## Staphylococcus aureus SAUSA300_1342 YpoC-like domain-containing protein [A0A0H2XE88]

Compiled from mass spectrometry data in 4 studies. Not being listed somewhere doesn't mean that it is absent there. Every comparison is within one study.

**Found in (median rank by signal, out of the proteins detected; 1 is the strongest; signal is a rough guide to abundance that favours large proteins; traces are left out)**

- cultured cells | #1000 of 1600 (4 studies, 800 to 1300)

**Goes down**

- cefazolin (16 µg/mL) vs untreated [Staphylococcus aureus USA300 JE2 cultures in BHI broth]: 2-fold (n=3)
- growth in milk vs growth on BHI [Staphylococcus aureus JE2 (MRSA) cultures grown on agar]: 2.2-fold (n=5)